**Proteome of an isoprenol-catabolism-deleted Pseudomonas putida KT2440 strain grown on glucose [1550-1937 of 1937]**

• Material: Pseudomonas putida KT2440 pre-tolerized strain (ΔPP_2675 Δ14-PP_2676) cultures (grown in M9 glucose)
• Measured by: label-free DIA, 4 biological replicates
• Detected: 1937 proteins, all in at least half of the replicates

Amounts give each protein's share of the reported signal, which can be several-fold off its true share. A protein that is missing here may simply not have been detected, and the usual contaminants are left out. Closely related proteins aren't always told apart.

gene	description	share (ppm)	found in
PP_4971	Membrane-bound lytic murein transglycosylase A	40	4/4
creA	CreA protein	39	4/4
PP_5156	DUF4399 domain-containing protein	39	4/4
phoB	DNA-binding response regulator PhoB	39	3/4
PP_1373	Low-affinity inorganic phosphate transporter	39	4/4
mrcB	Penicillin-binding protein 1B	39	3/4
PP_3135	Glycosyl transferase, putative	39	4/4
PP_4943	Glycosyl transferase, putative	39	4/4
PP_3622	Isoquinoline 1-oxidoreductase, beta subunit, putative	39	4/4
PP_4316	D-isomer specific 2-hydroxyacid dehydrogenase family protein	39	4/4
PP_4887	DUF2867 domain-containing protein	39	3/4
PP_2476	Alcohol dehydrogenase, zinc-containing	38	4/4
rsmJ	Ribosomal RNA small subunit methyltransferase J	38	4/4
fruA	Phosphotransferase system, fructose-specific IIBC component	38	4/4
PP_0637	ISPpu15, transposase Orf2	38	4/4
PP_1146	Lipoprotein	38	4/4
queC	7-cyano-7-deazaguanine synthase	38	3/4
PP_2308	Acyl-CoA thioesterase II, putative	38	4/4
PP_2874	Uncharacterized protein	38	4/4
PP_0488	Oxidoreductase, short chain dehydrogenase/reductase family	37	4/4
mutM	Formamidopyrimidine-DNA glycosylase	37	4/4
PP_1657	MazG family protein	37	4/4
xseB	Exodeoxyribonuclease 7 small subunit	37	4/4
glyA1	Serine hydroxymethyltransferase 1	37	4/4
PP_5235	Ubiquinone biosynthesis accessory factor UbiK	37	3/4
PP_5305	Epimerase/dehydratase-related protein	37	4/4
PP_2206	Peptidase, U32 family	37	4/4
PP_4985	Ribosomal RNA small subunit methyltransferase E	37	4/4
PP_0735	Molybdopterin biosynthesis MoeB protein, putative	37	4/4
PP_0425	OsmC family protein	37	4/4
PP_3591	Malate dehydrogenase, putative	37	3/4
erpA	Iron-sulfur cluster insertion protein ErpA	37	4/4
hsdS	Type I restriction-modification system, S subunit	36	4/4
PP_4345	Transcriptional regulator, GntR family	36	3/4
PP_0346	Heptose kinase WapQ, putative	36	4/4
copR	Transcriptional activator CopR	36	4/4
PP_4576	Allophanate hydrolase subunit	36	4/4
PP_2583	Acetyltransferase, GNAT family	36	4/4
pedE	Quinoprotein alcohol dehydrogenase PedE	35	3/4
ppiA	Peptidyl-prolyl cis-trans isomerase	35	4/4
PP_4579	Transcriptional regulator, LysR family	35	4/4
PP_3637	Sulfonate ABC transporter, ATP-binding protein, putative	35	3/4
eutC	Ethanolamine ammonia-lyase small subunit	35	4/4
sbcD	Exonuclease SbcD	35	4/4
PP_3364	Response regulator	35	4/4
PP_5263	GGDEF domain protein	35	4/4
PP_4447	DUF4297 domain-containing protein	35	4/4
PP_4002	ATPase, AAA family	34	4/4
PP_4066	Enoyl-CoA hydratase, putative	34	4/4
PP_4799	Muramoyltetrapeptide carboxypeptidase, putative	34	3/4
PP_5094	Pyridoxal phosphate homeostasis protein	34	4/4
PP_0063	Lipid A biosynthesis lauroyl acyltransferase, putative	34	4/4
recC	RecBCD enzyme subunit RecC	34	4/4
PP_1721	Hydrolase, haloacid dehalogenase-like family	34	4/4
gacS	Histidine kinase	34	4/4
PP_3509	Glyoxalase family protein	34	4/4
dppA	Dipeptide ABC transporter, periplasmic dipeptide-binding protein	34	4/4
PP_4622	Transcriptional regulator, IclR family	33	4/4
czrR-1	DNA-binding response regulator CzrR	33	4/4
acsA2	Acetyl-coenzyme A synthetase 2	33	4/4
PP_1843	Magnesium/cobalt transporter, MIT family	33	3/4
PP_5163	Acetyltransferase, CysE/LacA/LpxA/NodL family	33	3/4
PP_0695	Uncharacterized protein	32	4/4
PP_0120	Zinc ABC transporter, periplasmic zinc-binding protein ZnuA, putative	32	4/4
PP_2893	Translocation and assembly module TamB C-terminal domain-containing protein	32	4/4
ccoN-2	Cytochrome c oxidase, cbb3-type, subunit I	32	3/4
potI	Putrescine ABC transporter, permease protein	32	3/4
rimK	Probable alpha-L-glutamate ligase	32	4/4
PP_4013	MutT/nudix family protein	32	4/4
PP_4652	Membrane protein, putative	32	4/4
PP_4311	D-amino acid dehydrogenase, small subunit, putative	32	4/4
PP_3071	Acetoacetyl-CoA synthetase, putative	32	4/4
wbpZ	Glycosyl transferase WbpZ	31	4/4
folK-2	2-amino-4-hydroxy-6-hydroxymethyldihydropteridine pyrophosphokinase	31	4/4
PP_1152	Membrane fusion protein, putative	31	4/4
PP_2102	Deoxyguanosinetriphosphate triphosphohydrolase, putative	31	4/4
PP_3804	Metal ABC transporter substrate-binding protein	31	3/4
ydiU	Protein nucleotidyltransferase YdiU	31	4/4
pncB	Nicotinate phosphoribosyltransferase	31	4/4
PP_2332	Retropepsin-like aspartic endopeptidase domain-containing protein	31	4/4
recN	DNA repair protein RecN	30	4/4
uvrC	UvrABC system protein C	30	4/4
PP_3924	SCP2 domain-containing protein	30	4/4
PP_1497	Transcriptional regulator, TetR family	30	4/4
PP_5067	Potassium efflux system protein KefA, putative	30	4/4
rlmG	Ribosomal RNA large subunit methyltransferase G	30	4/4
PP_4377	Flagellin FlaG, putative	30	4/4
PP_1549	Transcriptional regulator, Cro/CI family	30	4/4
phaN	Phenylacetic acid degradation transcriptional repressor	30	4/4
rlmH	Ribosomal RNA large subunit methyltransferase H	30	4/4
PP_4059	Trehalose synthase, putative	30	4/4
arsC-1	Arsenate reductase	29	4/4
PP_4668	Transcriptional regulator, LysR family	29	3/4
PP_0416	Phosphoglycolate phosphatase	29	4/4
PP_5267	Cytochrome c5	29	4/4
PP_5012	Ubiquinone biosynthesis accessory factor UbiJ	29	4/4
PP_4222	SyrP protein, putative	28	3/4
PP_3931	Transporter, sodium/sulfate symporter family	28	4/4
PP_1135	Uncharacterized protein	28	4/4
PP_4780	Acyl-CoA dehydrogenase, putative	28	4/4
PP_2103	Uncharacterized protein	28	4/4
pstB2	Phosphate import ATP-binding protein PstB 2	28	4/4
fadH	2,4-dienoyl-CoA reductase FadH	28	4/4
dctA	C4-dicarboxylate transport protein	28	4/4
PP_0491	Formate dehydrogenase, cytochrome b556 subunit	28	4/4
PP_0938	YhdP central domain-containing protein	28	4/4
PP_0294	Glycine betaine/L-proline ABC transporter, ATP-binding subunit	28	3/4
mdh	Probable malate dehydrogenase	27	4/4
PP_5126	HDOD domain-containing protein	27	4/4
pilJ	Type IV pili methyl-accepting chemotaxis transducer PilJ	27	3/4
PP_1523	Uncharacterized protein	27	4/4
PP_1017	Sugar ABC transporter, permease protein	27	4/4
PP_2460	Inosine-uridine preferring nucleoside hydrolase	27	4/4
PP_5391	Uncharacterized protein	27	4/4
PP_4940	Glycosyltransferase	27	4/4
PP_0052	Metallo-beta-lactamase family protein	27	4/4
PP_1999	Bacteriocin production protein	27	3/4
fliF	Flagellar M-ring protein	27	4/4
PP_0694	Chromosome partitioning protein	26	4/4
PP_4114	ATP-binding protein	26	3/4
PP_5330	Major facilitator family transporter	26	4/4
nrdR	Transcriptional repressor NrdR	26	4/4
PP_4921	Transporter, NCS1 nucleoside transporter family	26	4/4
PP_1459	CBS domain protein	26	4/4
pth	Peptidyl-tRNA hydrolase	26	4/4
fliL	Flagellar protein FliL	26	3/4
PP_1087	Outer membrane protein, OmpA family	25	4/4
PP_4585	RNA methyltransferase, TrmH family	25	4/4
PP_2053	DUF3144 domain-containing protein	25	4/4
PP_1507	tRNA threonylcarbamoyladenosine biosynthesis protein TsaB	25	4/4
hyi	Hydroxypyruvate isomerase	25	4/4
PP_1077	Cys-tRNA(Pro)/Cys-tRNA(Cys) deacylase	25	4/4
PP_2745	Universal stress protein family	24	3/4
PP_1274	Oxidoreductase, short-chain dehydrogenase/reductase family	24	4/4
PP_0119	Transcriptional regulator, Fur family	24	4/4
PP_3569	Quinate dehydrogenase (Pyrroloquinoline-quinone), putative	24	4/4
PP_2330	ATP-grasp domain-containing protein	24	4/4
cobT	Nicotinate-nucleotide--dimethylbenzimidazole phosphoribosyltransferase	24	4/4
PP_0285	Probable Fe(2+)-trafficking protein	24	4/4
maf-1	dTTP/UTP pyrophosphatase	24	4/4
PP_1526	Beta-(1-3)-glucosyl transferase, putative	24	4/4
PP_0375	Prolyl oligopeptidase family protein	24	3/4
PP_2950	Nuclear transport factor 2 family protein	23	3/4
PP_2533	D-isomer specific 2-hydroxyacid dehydrogenase family protein	23	4/4
PP_0053	Sulfide:quinone oxidoreductase	23	4/4
PP_3602	Ketoglutarate semialdehyde dehydrogenase	23	4/4
smc	Chromosome partition protein Smc	23	4/4
dxr	1-deoxy-D-xylulose 5-phosphate reductoisomerase	23	3/4
PP_4824	Sensor histidine kinase/response regulator	23	4/4
plsX	Phosphate acyltransferase	23	2/4
PP_0196	ABC transporter, ATP-binding protein, putative	23	4/4
PP_1759	DSBA-like thioredoxin domain-containing protein	23	3/4
xdhB	Xanthine dehydrogenase, XdhB subunit	23	4/4
sbcB	Exodeoxyribonuclease I	23	4/4
PP_0030	Histidine kinase	23	4/4
PP_2806	Transcriptional regulator, TetR family	22	4/4
benD	Cis-diol dehydrogenase	22	4/4
rsmB	Ribosomal RNA small subunit methyltransferase B	22	4/4
PP_0281	Amino acid ABC transporter, permease protein	22	4/4
PP_1806	Arabinose 5-phosphate isomerase	22	4/4
orn	Oligoribonuclease	22	4/4
PP_3090	OmpA domain protein	22	3/4
PP_4146	Peptide ABC transporter, periplamic peptide-binding protein	22	4/4
PP_2003	Lipoprotein	22	4/4
PP_0318	DUF904 domain-containing protein	22	4/4
PP_0582	Thiolase family protein	22	4/4
PP_3115	ISPpu13, transposase Orf3	21	3/4
PP_3823	Cytochrome c-type protein	21	4/4
PP_4574	VWA domain-containing protein	21	4/4
PP_2656	Phosphate-binding protein PstS	21	4/4
PP_1142	DUF2288 domain-containing protein	21	3/4
rep	ATP-dependent DNA helicase Rep	21	4/4
PP_4593	DUF465 domain-containing protein	21	4/4
hemA	Glutamyl-tRNA reductase	21	4/4
PP_4785	Sel1 repeat family protein	21	4/4
PP_4689	Heme/hemin ABC transporter, periplasmic heme/hemin-binding protein	21	4/4
PP_4221	Non-ribosomal peptide synthetase	21	2/4
PP_3092	Type IV / VI secretion system DotU domain-containing protein	20	4/4
flgE	Flagellar hook protein FlgE	20	4/4
hslR	Heat shock protein 15	20	4/4
nicR	HTH-type transcriptional repressor NicR	20	4/4
PP_2507	Oxidoreductase, short-chain dehydrogenase/reductase family	20	4/4
PP_3087	Excinuclease ABC, A subunit, putative	20	4/4
PP_1125	Helicase, putative	20	4/4
dsbE	Thiol:disulfide interchange protein DsbE	20	4/4
trmD	tRNA (guanine-N(1)-)-methyltransferase	20	3/4
pcm	Protein-L-isoaspartate O-methyltransferase	20	4/4
moaC	Cyclic pyranopterin monophosphate synthase	20	4/4
priA	Primosomal protein N'	19	2/4
PP_1062	MutT/nudix family protein	19	4/4
PP_2484	Transcriptional regulator, ArsR family	19	3/4
PP_4173	Histidine kinase	19	4/4
nhaP2	K(+)/H(+) antiporter NhaP2	19	4/4
PP_0799	Porin, putative	19	3/4
PP_4035	Transporter, NCS1 nucleoside transporter family	19	4/4
PP_0251	Phosphatidic acid phosphatase type 2/haloperoxidase domain-containing protein	19	4/4
PP_1069	Amino acid ABC transporter, permease protein	19	4/4
PP_1310	Serine aminopeptidase S33 domain-containing protein	18	4/4
cmoB	tRNA U34 carboxymethyltransferase	18	4/4
PP_2436	Transcriptional regulator, LysR family	18	4/4
PP_2700	AhpC/TSA family protein	18	4/4
PP_5202	Cell division protein ZapA	18	4/4
PP_0046	Porin, putative	17	4/4
aroE-2	Shikimate dehydrogenase (NADP(+))	17	3/4
PP_2652	Hydratase/decarboxylase, putative	17	4/4
PP_3377	2-ketogluconate transporter, putative	17	4/4
PP_1642	DNA-3-methyladenine glycosylase I	17	4/4
PP_0807	Sigma-54 dependent transcriptional regulator	17	4/4
uhpA	DNA-binding response regulator UhpA	17	4/4
flgL	Flagellar hook-associated protein FlgL	17	3/4
PP_4582	Uncharacterized protein	17	4/4
dsbG	Thiol:disulfide interchange protein DsbG	17	4/4
cobJ	Precorrin-3B C17-methyltransferase	17	4/4
PP_4871	Cytokinin riboside 5'-monophosphate phosphoribohydrolase	17	4/4
PP_2015	DUF1315 family protein	17	3/4
PP_0263	Sigma-54 dependent response regulator	17	4/4
PP_2968	Nickel/cobalt efflux system	16	3/4
folA	Dihydrofolate reductase	16	4/4
PP_3528	ABC transporter, periplasmic substrate-binding protein, putative	16	3/4
PP_2989	Oxidoreductase, short chain dehydrogenase/reductase family	16	4/4
PP_1013	Histidine kinase	16	4/4
PP_3088	ImpA N-terminal domain-containing protein	16	3/4
PP_3484	Response regulator	16	3/4
PP_4954	Uncharacterized protein	16	3/4
dsrE	DsrE protein	16	4/4
lolC	Lipoprotein releasing system, permease protein	16	4/4
PP_4460	Transcriptional regulator, LysR family	16	4/4
PP_0484	Major facilitator family transporter	15	3/4
PP_0624	Laccase domain protein	15	3/4
PP_3822	Cytochrome c family protein	15	4/4
PP_4988	Type IV pili sensor histidine kinase/response regulator, PilL/ChpA fusion protein	15	4/4
aroF-2	Phospho-2-dehydro-3-deoxyheptonate aldolase	15	4/4
acoC	Acetoin dehydrogenase, dihydrolipoamide acetyltransferase component	15	4/4
PP_2351	Acetyl-CoA synthetase, putative	15	4/4
nuoK	NADH-quinone oxidoreductase subunit K	15	3/4
aer-1	Aerotaxis receptor Aer-1	15	3/4
PP_5389	Isoprenylcysteine carboxyl methyltransferase	15	4/4
envZ	Histidine kinase	15	4/4
fliA	RNA polymerase sigma factor FliA	15	3/4
PP_2317	ABC transporter, ATP-binding protein, putative	15	4/4
PP_4396	Flagellar biosynthesis protein FlgN	14	4/4
ntrB	Histidine kinase	14	2/4
tonB	Ferric siderophore transport system, periplasmic binding protein TonB	14	4/4
PP_4932	D-arabinose 1-dehydrogenase	14	4/4
PP_2491	ThiJ/PfpI family protein	14	3/4
PP_2032	ATPase, putative	14	4/4
PP_1761	Sensory box protein/GGDEF family protein	14	4/4
PP_3526	Transcriptional regulator, AraC family	14	3/4
hutU	Urocanate hydratase	14	4/4
PP_1660	Sorbitol dehydrogenase	14	3/4
PP_3585	RND transporter, membrane fusion protein	13	4/4
PP_3291	Metallo-beta-lactamase family protein	13	2/4
PP_5350	Transcriptional regulator, RpiR family	13	4/4
nuoM	NADH dehydrogenase I, M subunit	13	3/4
PP_1633	Quorum-sensing-regulated virulence factor	13	4/4
PP_2908	Transcriptional regulator, putative	13	4/4
PP_3227	Transcriptional regulator, LysR family	13	4/4
lrp	Leucine-responsive regulatory protein	13	3/4
PP_1631	AMP nucleosidase	13	2/4
PP_3802	Cation ABC transporter, ATP-binding protein, putative	12	3/4
PP_4306	S-adenosylmethionine-dependent methyltransferase domain-containing protein	12	4/4
PP_0141	ABC transporter, ATP-binding protein, putative	12	2/4
PP_0908	DUF1513 domain-containing protein	12	4/4
recR	Recombination protein RecR	12	2/4
rlmD	23S rRNA (uracil(1939)-C(5))-methyltransferase RlmD	12	4/4
PP_0145	Na+/Pi cotransporter family protein	12	4/4
cycA	D-serine/D-alanine/glycine transporter	12	4/4
PP_0891	Lipid/polyisoprenoid-binding YceI-like domain-containing protein	12	3/4
PP_2447	Peptidase C39 family protein	12	4/4
PP_1349	Corrinoid adenosyltransferase	12	4/4
PP_1970	Lipoprotein, putative	12	4/4
PP_2945	Sensor histidine kinase/response regulator	12	4/4
benA	Benzoate dioxygenase, alpha subunit	12	3/4
PP_3166	Catechol 1,2-dioxygenase	11	3/4
PP_1517	RND efflux transporter	11	4/4
lpdV	Dihydrolipoyl dehydrogenase	11	4/4
PP_4065	3-methylcrotonyl-CoA carboxylase, beta subunit, putative	11	3/4
PP_0536	Hemerythrin-like domain-containing protein	11	2/4
thiL	Thiamine-monophosphate kinase	11	4/4
PP_0673	Uncharacterized protein	11	3/4
flgK	Flagellar hook-associated protein FlgK	11	3/4
kdtA	3-deoxy-D-manno-octulosonic-acid transferase	11	4/4
PP_3800	Periplasmic protein	11	3/4
PP_4554	Activator of Hsp90 ATPase homologue 1/2-like C-terminal domain-containing protein	11	3/4
PP_0790	Inner membrane protein AmpE	11	4/4
PP_4933	Metal ABC transporter ATPase	11	3/4
kup	Probable potassium transport system protein Kup	11	4/4
PP_4543	N-acetyltransferase	10	3/4
PP_3954	Periplasmic binding protein, putative	10	4/4
lgt	Phosphatidylglycerol--prolipoprotein diacylglyceryl transferase	9.8	4/4
PP_1899	ExbD/TolR family protein	9.6	4/4
PP_0887	Histidine kinase	9.6	4/4
PP_2892	Translocation and assembly module subunit TamA	9.3	2/4
PP_4602	Transcriptional regulator, AraC family	9.3	4/4
PP_0983	LPS export ABC transporter permease LptG	9.3	3/4
tolA	Biopolymer transport protein TolA	9.2	3/4
PP_0563	Response regulator	9.2	3/4
PP_3651	Sensor histidine kinase/response regulator	9.1	3/4
acoA	Acetoin dehydrogenase, alpha subunit	9	2/4
pqqE	PqqA peptide cyclase	8.9	3/4
PP_4041	Glycoside hydrolase	8.9	4/4
PP_1648	Uncharacterized protein	8.8	4/4
PP_2680	Aldehyde dehydrogenase family protein	8.8	3/4
PP_4151	Excisionase domain protein	8.8	3/4
PP_4916	Esterase	8.8	4/4
rnz	Ribonuclease Z	8.7	2/4
recJ	Single-stranded-DNA-specific exonuclease RecJ	8.6	4/4
PP_4942	GNAT family N-acetyltransferase	8.4	4/4
mltF	Membrane-bound lytic murein transglycosylase F	8.4	3/4
PP_2884	Transcriptional regulator, putative	8.4	3/4
sigX	RNA polymerase sigma factor SigX	8.3	4/4
queF	NADPH-dependent 7-cyano-7-deazaguanine reductase	8.2	3/4
PP_1359	Membrane protein FxsA	8.1	4/4
algZ	Alginate biosynthesis transcriptional activator	7.9	2/4
PP_2552	DOPA decarboxylase	7.9	4/4
PP_4601	Transcriptional regulator, LysR family	7.8	4/4
PP_2475	Transcriptional regulator, TetR family	7.7	4/4
PP_0978	DNA polymerase III subunit chi	7.7	2/4
PP_1832	1,2-dihydroxy-3-keto-5-methylthiopentene dioxygenase	7.7	2/4
PP_2037	Aldolase, putative	7.5	3/4
tauD	Alpha-ketoglutarate-dependent taurine dioxygenase	7.5	2/4
PP_3834	non-specific serine/threonine protein kinase	7.4	2/4
PP_0696	Energy transducer TonB	7.3	2/4
PP_0426	Membrane protein, putative	6.9	4/4
PP_5019	Ribosomal RNA small subunit methyltransferase E	6.5	4/4
PP_5166	Sigma-54 dependent transcriptional regulator	6.4	2/4
PP_3694	Restriction endonuclease type IV Mrr domain-containing protein	6.4	3/4
dctD	C4-dicarboxylate transport transcriptional regulatory protein	6.1	3/4
PP_4508	Transcriptional regulator, AraC family	5.9	2/4
xseA	Exodeoxyribonuclease 7 large subunit	5.9	3/4
PP_0580	MaoC domain protein	5.7	4/4
PP_4214	Aminotransferase, class V	5.7	3/4
PP_2277	Uncharacterized protein	5.7	3/4
kdpD	Histidine kinase	5.4	4/4
mgtE	Magnesium transporter MgtE	5.2	4/4
PP_4495	Aromatic amino acid transporter	5.2	4/4
PP_3534	Transcriptional regulator, LysR family	5.1	4/4
rnpA	Ribonuclease P protein component	5.1	4/4
PP_4399	Glutamine synthetase, putative	5.1	2/4
PP_1458	Metabolite-proton symporter	5.1	3/4
PP_0264	Histidine kinase	5.1	3/4
hutH	Histidine ammonia-lyase	5.1	4/4
cysZ	Sulfate transporter CysZ	5	4/4
PP_0142	ABC transporter, permease protein, putative	5	4/4
PP_1487	Tellurite resistance TerB family protein	5	4/4
PP_2005	CN hydrolase domain-containing protein	5	2/4
PP_4804	Lipoprotein, rare lipoprotein A family	4.9	3/4
PP_2628	ABC transporter, ATP-binding protein	4.9	4/4
PP_0055	Transcriptional regulator, LysR family	4.7	2/4
PP_4218	Lipase/esterase family protein	4.7	3/4
PP_0595	Transcriptional regulator, LysR family	4.7	2/4
PP_3758	Response regulator/sensor histidine kinase	4.3	3/4
PP_1198	Transcriptional regulator, Cro/CI family	4.2	3/4
xdhA	Xanthine dehydrogenase, XdhA subunit	4.2	3/4
PP_0639	DUF4276 family protein	4.1	2/4
PP_0772	Metallo-beta-lactamase family protein	4.1	4/4
PP_0269	Glutamate synthase, large subunit, putative	4	2/4
PP_1778	Transport permease protein	3.9	4/4
PP_0132	Histidine kinase	3.9	2/4
PP_1313	Transcriptional regulator, AraC family	3.7	2/4
PP_5340	Acetylpolyamine aminohydrolase	3.7	3/4
PP_2900	Fe2+ zn2+ uptake regulation protein	3.5	2/4
fadB2x	3-hydroxyacyl-CoA dehydrogenase FadB2x	3.3	3/4
aat	Leucyl/phenylalanyl-tRNA--protein transferase	3.3	4/4
uppS	Ditrans,polycis-undecaprenyl-diphosphate synthase ((2E,6E)-farnesyl-diphosphate specific)	3.2	2/4
PP_2002	Oxidoreductase, short chain dehydrogenase/reductase family	2.7	3/4
PP_3237	Universal stress protein family	2.6	4/4
PP_5382	Exported protein	2.6	2/4
oprG	Outer membrane protein OprG	2.5	3/4
PP_4886	Hcp1 family type VI secretion system effector	2.4	4/4
ssuE	FMN reductase (NADPH)	2.3	3/4
argC2	N-acetyl-gamma-glutamyl-phosphate reductase 2	2.2	2/4
PP_0144	Metalloprotease, insulinase family	2	3/4
PP_2146	Helicase, SNF2/RAD54 family	2	2/4
galE	UDP-glucose-4-epimerase	2	2/4
PP_3094	Type VI secretion system lipoprotein TssJ	1.9	2/4
PP_3808	Antibiotic synthesis protein MbtH	1.9	2/4
plsY	Glycerol-3-phosphate acyltransferase	1.9	3/4
PP_4245	Siderophore biosynthesis protein, putative	1.8	2/4
PP_4115	Uncharacterized protein	1.6	2/4
PP_1879	Uncharacterized protein	1.5	2/4
PP_1942	Transcriptional regulator, LysR family	1.4	2/4
PP_3096	Type VI secretion system baseplate subunit TssG	1.4	2/4
trkA	Potassium uptake protein TrkA	1.3	2/4
PP_0386	Sensory box protein	1	2/4
PP_3669	Transcriptional regulator, LysR family	0.93	2/4
PP_4154	ThrB family protein/aminotransferase, class III	0.89	2/4
ilvA-1	L-threonine dehydratase	0.66	2/4